**BACON domain-containing protein (BT_3235) in Bacteroides thetaiotaomicron**

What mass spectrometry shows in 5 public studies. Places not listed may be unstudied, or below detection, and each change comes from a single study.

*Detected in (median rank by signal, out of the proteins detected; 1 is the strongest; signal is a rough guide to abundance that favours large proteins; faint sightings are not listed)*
- cultured cells: rank 1000 of 2000 (2 studies, 690 to 1300)

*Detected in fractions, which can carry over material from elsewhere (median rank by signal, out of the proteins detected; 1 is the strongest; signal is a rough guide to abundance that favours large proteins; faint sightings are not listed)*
- cultured cells, outer membrane vesicles: rank 140 of 760 (1 study)
- cultured cells, membranes: rank 720 of 3200 (1 study)

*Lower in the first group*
- total membrane fraction of Bacteroides thetaiotaomicron VPI-5482 cultured anaerobically in rich medium; bamH deletion vs wild type: 1.8-fold (n=3)
- outer membrane vesicles from cultures of Bacteroides thetaiotaomicron VPI-5482; glucose-6-phosphate dehydrogenase (BT1221) deletion vs wild type: 2.1-fold (n=5)
- whole cells of Bacteroides thetaiotaomicron VPI-5482; BT1221 (G6PDH) deletion vs wild type: quantified only in wild type (n=6)
- whole cells of Bacteroides thetaiotaomicron VPI-5482; rokA (glucokinase) deletion vs wild type: 1.6-fold (n=5)
- whole cells of Bacteroides thetaiotaomicron VPI-5482; ppGpp0 in rokA deletion vs rokA deletion alone: 2.3-fold (n=5)
- whole cells of Bacteroides thetaiotaomicron VPI-5482; rokA deletion in ppGpp0 background vs ppGpp0 alone: 2.2-fold (n=6)

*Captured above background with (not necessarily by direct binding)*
- streptavidin enrichment from Bacteroides thetaiotaomicron cells grown in minimal medium; B12-ABP probe vs unlabeled vitamin B12, both clicked with biotin-azide: 2.2-fold (n=4)